# RPRD2 (Regulation of nuclear pre-mRNA domain containing 2) in Bos taurus

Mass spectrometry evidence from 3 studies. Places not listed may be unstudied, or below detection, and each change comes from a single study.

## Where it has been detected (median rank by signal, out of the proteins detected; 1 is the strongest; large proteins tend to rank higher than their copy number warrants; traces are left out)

* testis  no. 2200 of 4400 (1 study)
* MDBK cells  no. 2000 of 3100 (1 study)
* MDBK cells (Bos taurus with Caprine alphaherpesvirus 1)  no. 2000 of 3100 (1 study)

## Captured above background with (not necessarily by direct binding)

* anti-alpha4s pull-down vs OX8 control antibody pull-down — immunoprecipitates from bovine testis — 12-fold (n=4)